Saccharomyces cerevisiae HLJ1 – Protein HLJ1

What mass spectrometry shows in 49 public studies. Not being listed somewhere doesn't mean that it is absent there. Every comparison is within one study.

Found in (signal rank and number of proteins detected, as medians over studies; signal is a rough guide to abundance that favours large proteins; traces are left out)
cultured cells; #2000 of 3700 (39 studies, middle half 1600 to 2100)

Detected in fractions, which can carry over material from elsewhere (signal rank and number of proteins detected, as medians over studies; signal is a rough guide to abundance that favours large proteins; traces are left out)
cultured cells, ER membranes, Elo3 immunoisolation; #92 of 2100 (1 study)
cultured cells, ER membranes, Rtn1 immunoisolation; #130 of 1600 (1 study)
cultured cells, nucleus; #400 of 3300 (1 study)
cultured cells, vacuolar membrane; #390 of 2600 (1 study)
cultured cells, carbonate-washed membranes; #480 of 2900 (1 study)
cultured cells, 6,000 g pellet; #820 of 4000 (1 study)
cultured cells, 3,000 g pellet; #830 of 3900 (1 study)
cultured cells, 1,000 g pellet; #900 of 3900 (1 study)
cultured cells, chromatin; #1100 of 4300 (2 studies)
cultured cells, 12,000 g pellet; #1100 of 3600 (1 study)

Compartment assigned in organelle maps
endoplasmic reticulum; yeast cells

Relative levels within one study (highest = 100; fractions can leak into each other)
fractions of cultured cells: ER membranes, Rtn1 immunoisolation 100, carbonate-washed membranes 18, crude membranes 7, whole 3
fractions of cultured cells: 3,000 g pellet 100, 1,000 g pellet 87, 6,000 g pellet 87, 12,000 g pellet 48, down to 78,000 g pellet 1

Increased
8 mM DTT (2 h) vs untreated, in whole-cell homogenate of Saccharomyces cerevisiae (strain SSY122) cells grown in SCD medium: 1.5× (n=3)
2 ug/ml tunicamycin (3 h) vs untreated, in whole-cell homogenate of Saccharomyces cerevisiae (strain SSY122) cells grown in SCD medium: 1.5× (n=3)

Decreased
desiccated and rehydrated soluble fraction vs total lysate, in clarified lysate of Saccharomyces cerevisiae BY4742 cells from log-phase culture: 2.2× (n=3)

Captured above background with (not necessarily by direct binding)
ALFA-tagged Lcb1 pull-down vs untagged control pull-down, in anti-ALFA pull-downs from Saccharomyces cerevisiae cells: 3.1× (n=3)
ALFA-tagged Lcb1 lacking transmembrane helix 1 pull-down vs untagged control pull-down, in anti-ALFA pull-downs from Saccharomyces cerevisiae cells: 2.2× (n=3)
Pwp2-GFP pull-down vs GFP alone, both with empty vector, in GFP-Trap pull-downs from baker's yeast cells: 2.2× (n=4)
Pwp2-GFP pull-down vs GFP alone, both with b2-DHFR clogger induced, in GFP-Trap pull-downs from baker's yeast cells: 2.3× (n=4)

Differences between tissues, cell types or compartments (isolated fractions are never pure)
Elo3-isolated ER membranes vs whole cell lysate, in Saccharomyces cerevisiae cells expressing Elo3 bait grown in SCD complete medium: 19× higher (n=3)
Rtn1-isolated ER membranes vs whole cell lysate, in Saccharomyces cerevisiae cells expressing Rtn1 bait grown in SCD complete medium: 18× higher (n=3)

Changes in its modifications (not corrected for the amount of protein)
S109 phosphorylation (P48353): starvation vs exponential growth, in Saccharomyces cerevisiae BY4741 cells: 4.4× lower (n=2)
S177 phosphorylation (P48353): rapamycin for 1 h vs untreated, in npr1 deletion cells, in Saccharomyces cerevisiae cells grown in synthetic dextrose complete medium: 1.6× higher (n=3)
S177 phosphorylation (P48353): nitrogen starvation vs exponential growth, wild type, in Saccharomyces cerevisiae wild-type cells grown in synthetic dextrose complete medium: 1.9× higher (n=6)